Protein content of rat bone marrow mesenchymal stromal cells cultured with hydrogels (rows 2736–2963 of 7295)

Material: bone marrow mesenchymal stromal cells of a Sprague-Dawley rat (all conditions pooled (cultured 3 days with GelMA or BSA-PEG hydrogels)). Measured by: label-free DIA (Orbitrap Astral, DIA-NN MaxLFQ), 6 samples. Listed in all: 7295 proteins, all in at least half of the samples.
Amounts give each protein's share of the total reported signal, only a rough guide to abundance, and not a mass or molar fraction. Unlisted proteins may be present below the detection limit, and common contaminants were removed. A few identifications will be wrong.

| Rank | Symbol | Accession | Description | Share (ppm) |
| --- | --- | --- | --- | --- |
| 2736 | Fst | P21674 | Follistatin | 42 |
| 2737 | Ehmt2 | A0A0G2JTA5 | Euchromatic histone lysine methyltransferase 2 | 42 |
| 2738 | Erlin1 | B1WBY7 | Erlin | 41 |
| 2739 | Il6st | A0A8I5Y7Q5 | Interleukin 6 cytokine family signal transducer | 41 |
| 2740 | Pin1 | A0A8I6AB19 | Peptidyl-prolyl cis-trans isomerase | 41 |
| 2741 | Cp | P13635 | Ceruloplasmin | 41 |
| 2742 | Dnajc13 | A0A8I6AFJ7 | DnaJ heat shock protein family (Hsp40) member C13 | 41 |
| 2743 | Cdk16 | Q63686 | Cyclin-dependent kinase 16 | 41 |
| 2744 | Cr1l | Q63135 | Complement component receptor 1-like protein | 41 |
| 2745 | Snrpb2 | A0A8I6GAM2 | Small nuclear ribonucleoprotein polypeptide B2 | 41 |
| 2746 | Mrgprf | P23749 | Mas-related G-protein coupled receptor member F | 41 |
| 2747 | Lrrc57 | Q5FVI3 | Leucine-rich repeat-containing protein 57 | 41 |
| 2748 | Deptor | F1M8Y4 | DEP domain containing MTOR-interacting protein | 41 |
| 2749 | Larp4b | A0A8I6AUI4 | La ribonucleoprotein 4B | 41 |
| 2750 | Lgals8 | A0A8I6AHL3 | Galectin | 41 |
| 2751 | Tmem214 | A1L1L2 | Transmembrane protein 214 | 41 |
| 2752 | Dennd4c | A0A0G2K089 | DENN domain containing 4C | 41 |
| 2753 | Serpinf1 | A0A8J8XL70 | Serpin family F member 1 | 41 |
| 2754 | Blmh | F7ESX4 | Bleomycin hydrolase | 41 |
| 2755 | Nudcd3 | A0A8I5Y9V8 | NudC domain containing 3 | 41 |
| 2756 | Arhgap10 | D4AB50 | Rho GTPase activating protein 10 | 41 |
| 2757 | Utp3 | Q6AXX4 | Something about silencing protein 10 | 41 |
| 2758 | Prkar2b | P12369 | cAMP-dependent protein kinase type II-beta regulatory subunit | 41 |
| 2759 | Camk2g | A0A8I6A5E2 | calcium/calmodulin-dependent protein kinase | 41 |
| 2760 | Cdkn2aip | Q5U2X0 | CDKN2A-interacting protein | 41 |
| 2761 | Tra2a | A0A8J8Y9E0 | Transformer 2 alpha | 41 |
| 2762 | Rnf20 | D3ZYQ9 | E3 ubiquitin protein ligase | 41 |
| 2763 | Poldip3 | A0A0G2JXM5 | DNA polymerase delta interacting protein 3 | 41 |
| 2764 | Ddx41 | A0A8I6GGV4 | RNA helicase | 41 |
| 2765 | Agrn | F1LPF2 | Agrin | 41 |
| 2766 | Cfap210 | F1MAP6 | Cilia and flagella associated protein 210 | 41 |
| 2767 | Pex5 | M0R4L3 | Peroxisomal targeting signal 1 receptor | 41 |
| 2768 | Ubxn4 | Q5HZY0 | UBX domain-containing protein 4 | 41 |
| 2769 | Prkca | P05696 | Protein kinase C alpha type | 41 |
| 2770 | Metap2 | P38062 | Methionine aminopeptidase 2 | 40 |
| 2771 | Acsl6 | A0A8I5ZSH7 | Long-chain-fatty-acid--CoA ligase | 40 |
| 2772 | Gstk1 | P24473 | Glutathione S-transferase kappa 1 | 40 |
| 2773 | Vps4a | Q793F9 | Vacuolar protein sorting-associated protein 4A | 40 |
| 2774 | Yif1a | A0A0G2K050 | Protein YIF1 | 40 |
| 2775 | Mrps34 | D4ABM5 | Mitochondrial ribosomal protein S34 | 40 |
| 2776 | Rpl19l1 | F1M5A9 | Large ribosomal subunit protein eL19 | 40 |
| 2777 | Pitpnb | P53812 | Phosphatidylinositol transfer protein beta isoform | 40 |
| 2778 | Smoc2 | A0A0G2K0K9 | SPARC related modular calcium binding 2 | 40 |
| 2779 | Ap1g1 | A0A8I5Y697 | AP-1 complex subunit gamma | 40 |
| 2780 | Ptprd | A0A8I6A1V1 | protein-tyrosine-phosphatase | 40 |
| 2781 | Cops8 | Q6P4Z9 | COP9 signalosome complex subunit 8 | 40 |
| 2782 | Emc10 | Q6AYH6 | ER membrane protein complex subunit 10 | 40 |
| 2783 | Sec24b | A0A8I6AF73 | SEC24 homolog B, COPII coat complex component | 40 |
| 2784 | Os9 | Q5RKH6 | Protein OS-9 | 40 |
| 2785 | Qdpr | P11348 | Dihydropteridine reductase | 40 |
| 2786 | Lrrc47 | F1LT49 | Leucine rich repeat containing 47 | 40 |
| 2787 | Nckap1l | A0A0G2JUF9 | NCK associated protein 1 like | 40 |
| 2788 | Islr | B1H232 | Immunoglobulin superfamily containing leucine-rich repeat | 40 |
| 2789 | Pgpep1 | Q76IC5 | Pyroglutamyl-peptidase 1 | 40 |
| 2790 | Gnl3l | D3ZMZ9 | G protein nucleolar 3 like | 40 |
| 2791 | Acy1b | Q6PTT0 | Aminoacylase-1B | 40 |
| 2792 | Cdr2l | A0A8I6A1G1 | Cerebellar degeneration-related protein 2-like | 40 |
| 2793 | Chmp2a | A0A8I5ZY10 | Charged multivesicular body protein 2a | 40 |
| 2794 | Svep1 | P0C6B8 | Sushi, von Willebrand factor type A, EGF and pentraxin domain-containing protein 1 | 40 |
| 2795 | Palm | Q920Q0 | Paralemmin-1 | 40 |
| 2796 | Cul3 | B5DF89 | Cullin-3 | 40 |
| 2797 | Nt5dc2 | Q6Q0N3 | 5'-nucleotidase domain-containing protein 2 | 40 |
| 2798 | Ybx1-ps20 | D3ZEV0 | Y-box-binding protein 1 | 40 |
| 2799 | Pde4dip | A0A8I6APT7 | Phosphodiesterase 4D interacting protein | 40 |
| 2800 | Mrps5 | A0A0G2K591 | Small ribosomal subunit protein uS5m | 39 |
| 2801 | Rad21 | F7EK71 | RAD21 cohesin complex component | 39 |
| 2802 | Minpp1 | O35217 | Multiple inositol polyphosphate phosphatase 1 | 39 |
| 2803 | Eloa | Q63187 | Elongin-A | 39 |
| 2804 | Endod1 | D3ZIP8 | Endonuclease domain containing 1 | 39 |
| 2805 | Celf2 | A0A8I5ZWW9 | CUGBP Elav-like family member 2 | 39 |
| 2806 | Ube2h | M0R4P9 | E2 ubiquitin-conjugating enzyme | 39 |
| 2807 | Cpne3 | D3ZLA3 | Copine 3 | 39 |
| 2808 | Map2k1 | Q01986 | Dual specificity mitogen-activated protein kinase kinase 1 | 39 |
| 2809 | Tbl1xr1 | D3ZNF4 | TBL1X/Y related 1 | 39 |
| 2810 | Erlec1 | D3ZF97 | Endoplasmic reticulum lectin | 39 |
| 2811 | Rrp9 | B0BND5 | Ribosomal RNA processing 9, U3 small nucleolar RNA binding protein | 39 |
| 2812 | Dnajc10 | Q498R3 | DnaJ homolog subfamily C member 10 | 39 |
| 2813 | Ppa2 | D4A830 | inorganic diphosphatase | 39 |
| 2814 | Ube3a | F1M7B8 | Ubiquitin-protein ligase E3A | 39 |
| 2815 | Ggt7 | A0A8I5ZYT2 | Glutathione hydrolase | 39 |
| 2816 | Igsf10 | G3V7S1 | Immunoglobulin superfamily, member 10 | 39 |
| 2817 | Rtca | Q68FS8 | RNA 3'-terminal phosphate cyclase | 39 |
| 2818 | Emc8 | Q5FVL2 | ER membrane protein complex subunit 8 | 39 |
| 2819 | Timm17b | A0A8J8XD91 | Translocase of inner mitochondrial membrane 17b | 39 |
| 2820 | Rab5a | A0A8I5ZS76 | small monomeric GTPase | 39 |
| 2821 | Ncoa5 | A0A8I6AHM9 | Nuclear receptor coactivator 5 | 39 |
| 2822 | Pelp1 | Q56B11 | Proline-, glutamic acid- and leucine-rich protein 1 | 39 |
| 2823 | Galnt16 | F1LQN1 | Polypeptide N-acetylgalactosaminyltransferase | 39 |
| 2824 | Znrd2 | D3ZG88 | Zinc ribbon domain containing 2 | 39 |
| 2825 | Asap1 | Q1AAU6 | Arf-GAP with SH3 domain, ANK repeat and PH domain-containing protein 1 | 39 |
| 2826 | Acsl1 | P18163 | Long-chain-fatty-acid--CoA ligase 1 | 39 |
| 2827 | Mical1 | D3ZBP4 | [F-actin]-monooxygenase MICAL1 | 39 |
| 2828 | Pfn2 | Q9EPC6 | Profilin-2 | 39 |
| 2829 | Ablim1 | A0A8I6A592 | Actin-binding LIM protein 1 | 39 |
| 2830 | Rnf126 | Q499Q1 | RING-type E3 ubiquitin transferase | 39 |
| 2831 | Ago2 | F1LRP7 | Protein argonaute-2 | 39 |
| 2832 | Csnk1a1 | A0A8I5ZV66 | non-specific serine/threonine protein kinase | 39 |
| 2833 | Stx8 | Q9Z2Q7 | Syntaxin-8 | 39 |
| 2834 | Vps4b | A0A8I6GH80 | vesicle-fusing ATPase | 39 |
| 2835 | Wdr77 | Q4QR85 | Methylosome protein WDR77 | 39 |
| 2836 | Sgsh | A0A8I5ZZ84 | N-sulfoglucosamine sulfohydrolase | 39 |
| 2837 | Qsox2 | D3ZP13 | Sulfhydryl oxidase | 38 |
| 2838 | Cdk4 | P35426 | Cyclin-dependent kinase 4 | 38 |
| 2839 | Sart1 | Q5XIW8 | U4/U6.U5 tri-snRNP-associated protein 1 | 38 |
| 2840 | Uba3 | Q99MI7 | NEDD8-activating enzyme E1 catalytic subunit | 38 |
| 2841 | Strbp | Q9JKU6 | Spermatid perinuclear RNA-binding protein | 38 |
| 2842 | Ctsz | Q9R1T3 | Cathepsin Z | 38 |
| 2843 | Kdm1a | A0A8I6G2K8 | Lysine-specific histone demethylase | 38 |
| 2844 | Lztfl1 | Q562C6 | Leucine zipper transcription factor-like protein 1 | 38 |
| 2845 | Fzd1 | Q08463 | Frizzled-1 | 38 |
| 2846 | Rnmt | Q5U2U7 | mRNA cap guanine-N(7) methyltransferase | 38 |
| 2847 | Ykt6 | Q5EGY4 | Synaptobrevin homolog YKT6 | 38 |
| 2848 | Pycr1 | A0A8I6AII4 | Pyrroline-5-carboxylate reductase | 38 |
| 2849 | Magt1 | A0A0G2K5G6 | Magnesium transporter protein 1 | 38 |
| 2850 | AABR07045321.1 | F1M2Q3 | 60S ribosomal protein L7a | 38 |
| 2851 | Tsc22d1 | P62501 | TSC22 domain family protein 1 | 38 |
| 2852 | Isoc2a | A0A8I6GL72 | Isochorismatase domain containing 2A | 38 |
| 2853 | Ebp | Q9JJ46 | 3-beta-hydroxysteroid-Delta(8),Delta(7)-isomerase | 38 |
| 2854 | Prkab1 | P80386 | 5'-AMP-activated protein kinase subunit beta-1 | 38 |
| 2855 | Jpt1 | Q6AXU6 | Jupiter microtubule associated homolog 1 | 38 |
| 2856 | Bloc1s2 | Q32WR5 | Biogenesis of lysosome-related organelles complex-1 subunit 2 | 38 |
| 2857 | Rab13 | P35286 | Ras-related protein Rab-13 | 38 |
| 2858 | Wars2 | A0A8I6ANK9 | tryptophan--tRNA ligase | 38 |
| 2859 | Gmfb | M0RDJ4 | Glia maturation factor | 38 |
| 2860 | Pcmt1 | P22062 | Protein-L-isoaspartate(D-aspartate) O-methyltransferase | 38 |
| 2861 | Sec24a | D3ZZA8 | SEC24 homolog A, COPII coat complex component | 38 |
| 2862 | Itpr3 | Q63269 | Inositol 1,4,5-trisphosphate-gated calcium channel ITPR3 | 38 |
| 2863 | Nfya | P18576 | Nuclear transcription factor Y subunit alpha | 38 |
| 2864 | Urod | B0BN55 | Uroporphyrinogen decarboxylase | 38 |
| 2865 | Macrod1 | A0A8I6AN55 | Mono-ADP ribosylhydrolase 1 | 38 |
| 2866 | Rab4b | P51146 | Ras-related protein Rab-4B | 38 |
| 2867 | Ndufa11 | Q80W89 | NADH dehydrogenase [ubiquinone] 1 alpha subcomplex subunit 11 | 38 |
| 2868 | Pi4k2a | Q99M64 | Phosphatidylinositol 4-kinase type 2-alpha | 38 |
| 2869 | Kirrel1 | Q6X936 | Kin of IRRE-like protein 1 | 37 |
| 2870 | Tatdn2 | A0A8I6B677 | TatD DNase domain containing 2 | 37 |
| 2871 | Zc3h15 | Q6U6G5 | Zinc finger CCCH domain-containing protein 15 | 37 |
| 2872 | Aspn | A6J6W0 | Asporin | 37 |
| 2873 | Smarca4 | Q8K1P7 | SWI/SNF-related matrix-associated actin-dependent regulator of chromatin subfamily A member 4 | 37 |
| 2874 | Nhsl2 | A0A8I6A1F6 | NHS-like 2 | 37 |
| 2875 | Hmgb3 | A0A0G2JVF5 | High mobility group box 3 | 37 |
| 2876 | Atxn2 | A0A8I6GHJ9 | Ataxin 2 | 37 |
| 2877 | Slc33a1 | Q6AYY8 | Acetyl-coenzyme A transporter 1 | 37 |
| 2878 | Nudt9 | Q5XIG0 | ADP-ribose pyrophosphatase, mitochondrial | 37 |
| 2879 | Adnp | Q9JKL8 | Activity-dependent neuroprotector homeobox protein | 37 |
| 2880 | Add1 | A0A8I5Y1E2 | Adducin 1 | 37 |
| 2881 | Plekhf1 | Q68FU1 | Pleckstrin homology domain-containing family F member 1 | 37 |
| 2882 | Drg1 | A0A8J8YRV3 | Developmentally regulated GTP binding protein 1 | 37 |
| 2883 | Epn1 | O88339 | Epsin-1 | 37 |
| 2884 | Necap1 | P69682 | Adaptin ear-binding coat-associated protein 1 | 37 |
| 2885 | Lbr | A0A8I6AEP6 | Delta(14)-sterol reductase LBR | 37 |
| 2886 | Prrc2a | Q6MG48 | Protein PRRC2A | 37 |
| 2887 | Acsl3 | Q63151 | Fatty acid CoA ligase Acsl3 | 37 |
| 2888 | Igsf8 | A0A8I6ANQ3 | Immunoglobulin superfamily, member 8 | 37 |
| 2889 | Sord | P27867 | Sorbitol dehydrogenase | 37 |
| 2890 | Atp2b1 | A0A8L2QSH6 | Calcium-transporting ATPase | 37 |
| 2891 | Ap1m2 | A0A8Q5ZZY5 | AP-1 complex subunit mu-2 | 37 |
| 2892 | Psip1 | Q812D1 | PC4 and SFRS1-interacting protein | 37 |
| 2893 | Lrrfip1 | A0A8I5Y0X7 | LRR binding FLII interacting protein 1 | 37 |
| 2894 | Mcee | D4A197 | Methylmalonyl CoA epimerase | 37 |
| 2895 | Acss1 | D3ZZN3 | Acetyl-coenzyme A synthetase | 37 |
| 2896 | Naa10 | D3ZUQ2 | N-terminal amino-acid N(alpha)-acetyltransferase NatA | 37 |
| 2897 | Ccdc90b | Q4V897 | Coiled-coil domain-containing protein 90B, mitochondrial | 37 |
| 2898 | Wasl | O08816 | Actin nucleation-promoting factor WASL | 37 |
| 2899 | Stk3 | B1WBQ5 | Serine/threonine-protein kinase 3 | 36 |
| 2900 | Abcb1a | Q9JK64 | ATP binding cassette subfamily B member 1A | 36 |
| 2901 | Eif2b1 | Q64270 | Translation initiation factor eIF2B subunit alpha | 36 |
| 2902 | Rock1 | D4A5S0 | Rho-associated protein kinase | 36 |
| 2903 | Ctnnbl1 | Q4V8K2 | Beta-catenin-like protein 1 | 36 |
| 2904 | Ascc3 | A0A0A0MY43 | Activating signal cointegrator 1 complex subunit 3 | 36 |
| 2905 | Nol6 | A0A096MKG2 | Nucleolar protein 6 | 36 |
| 2906 | Bag6 | Q6MG49 | Large proline-rich protein BAG6 | 36 |
| 2907 | Apmap | A0A0G2K6G2 | Adipocyte plasma membrane-associated protein | 36 |
| 2908 | Snw1 | A0A8I5ZP60 | SNW domain-containing protein 1 | 36 |
| 2909 | Ppp2r2d | A0A8I6GIT0 | Serine/threonine-protein phosphatase 2A 55 kDa regulatory subunit B | 36 |
| 2910 | Col14a1 | D3ZZT9 | Collagen type XIV alpha 1 chain | 36 |
| 2911 | Trappc4 | A0A0G2JSL2 | Trafficking protein particle complex subunit | 36 |
| 2912 | Cnot3 | D3ZUV9 | CCR4-NOT transcription complex, subunit 3 | 36 |
| 2913 | Tmem30a | A0A0G2JXG3 | Cell cycle control protein | 36 |
| 2914 | Strn3 | A0A8I6AGH7 | Striatin 3 | 36 |
| 2915 | Ppa1 | F7EPH4 | Inorganic pyrophosphatase | 36 |
| 2916 | Inpp5a | D3ZZX1 | Inositol polyphosphate-5-phosphatase A | 36 |
| 2917 | Supt16h | A0A8I5ZJ57 | FACT complex subunit | 36 |
| 2918 | Fmod | P50609 | Fibromodulin | 36 |
| 2919 | Erbin | A0A8I6AE43 | Erbb2 interacting protein | 36 |
| 2920 | Gps1 | A0A0G2JT06 | G protein pathway suppressor 1 | 36 |
| 2921 | Fkbp4 | Q9QVC8 | Peptidyl-prolyl cis-trans isomerase FKBP4 | 36 |
| 2922 | Commd9 | Q3MIE7 | COMM domain containing 9 | 36 |
| 2923 | Glyr1 | Q5RKH0 | Cytokine-like nuclear factor N-PAC | 36 |
| 2924 | Fam162a | Q4QQV3 | Protein FAM162A | 36 |
| 2925 | Mcam | Q9EPF2 | Cell surface glycoprotein MUC18 | 36 |
| 2926 | Zfp276 | F1LN08 | Zinc finger protein (C2H2 type) 276 | 36 |
| 2927 | Creld1 | Q4V7F2 | Protein disulfide isomerase Creld1 | 36 |
| 2928 | Ctsf | Q499S6 | Cathepsin F | 36 |
| 2929 | Ccdc6 | D4AEK9 | Coiled-coil domain containing 6 | 36 |
| 2930 | Itpr2 | P29995 | Inositol 1,4,5-trisphosphate-gated calcium channel ITPR2 | 36 |
| 2931 | Hagh | F1LQI1 | Hydroxyacylglutathione hydrolase, mitochondrial | 36 |
| 2932 | Kiaa1671 | A0A0G2JZ88 | RIKEN cDNA 2900026A02 gene | 36 |
| 2933 | Ogt | A0A0G2K3V4 | UDP-N-acetylglucosamine--peptide N-acetylglucosaminyltransferase 110 kDa subunit | 36 |
| 2934 | Srp14 | A0A8I5Y6U5 | Signal recognition particle 14 kDa protein | 36 |
| 2935 | Nup58 | P70581 | Nucleoporin p58/p45 | 36 |
| 2936 | Nup160 | D3ZBL6 | Nucleoporin 160 | 36 |
| 2937 | Slc27a1 | P97849 | Long-chain fatty acid transport protein 1 | 35 |
| 2938 | Fcho2 | D3ZYR1 | F-BAR domain only protein 2 | 35 |
| 2939 | Kif2a | F1M8L1 | Kinesin-like protein | 35 |
| 2940 | Ubxn1 | Q499N6 | UBX domain-containing protein 1 | 35 |
| 2941 | Tpst2 | Q5RJS8 | Protein-tyrosine sulfotransferase 2 | 35 |
| 2942 | Dennd2a | A0A8I5YCI8 | DENN domain containing 2A | 35 |
| 2943 | Ipo4 | D4A2D7 | Importin 4 | 35 |
| 2944 | Sugt1 | B0BN85 | Protein SGT1 homolog | 35 |
| 2945 | Snx7 | F7EXP7 | Sorting nexin 7 | 35 |
| 2946 | Nup37 | A0A0G2K3M4 | Nucleoporin 37 | 35 |
| 2947 | C1galt1 | Q9JJ05 | Glycoprotein-N-acetylgalactosamine 3-beta-galactosyltransferase 1 | 35 |
| 2948 | Luc7l3 | A0A8I6AUY1 | Luc7-like protein | 35 |
| 2949 | Nup43 | B0BNB5 | LOC683983 protein | 35 |
| 2950 | Gatad2b | Q4V8E1 | GATA zinc finger domain containing 2B | 35 |
| 2951 | Naa20 | A0A8I6AUK2 | N-alpha-acetyltransferase 20 | 35 |
| 2952 | Cpt1a | P32198 | Carnitine O-palmitoyltransferase 1, liver isoform | 35 |
| 2953 | Cln5 | A0A0G2K6S0 | Ceroid-lipofuscinosis neuronal protein 5 | 35 |
| 2954 | Mrpl37 | Q6AXT0 | Large ribosomal subunit protein mL37 | 35 |
| 2955 | Tor1aip2 | Q6P752 | Torsin-1A-interacting protein 2 | 35 |
| 2956 | Cd276 | Q7TPB4 | CD276 antigen | 35 |
| 2957 | Prcp | D4AA31 | Prolylcarboxypeptidase | 35 |
| 2958 | B4galt5 | A0A0G2K3K5 | Beta-1,4-galactosyltransferase | 35 |
| 2959 | Cox4i2 | Q91Y94 | Cytochrome c oxidase subunit 4 isoform 2, mitochondrial | 35 |
| 2960 | Fam210a | Q5XIJ4 | Protein FAM210A | 35 |
| 2961 | Prkg1 | A0A8I6ATM1 | cGMP-dependent protein kinase | 35 |
| 2962 | Pef1 | Q641Z8 | Peflin | 35 |
| 2963 | Endog | A6JTV7 | Endonuclease | 35 |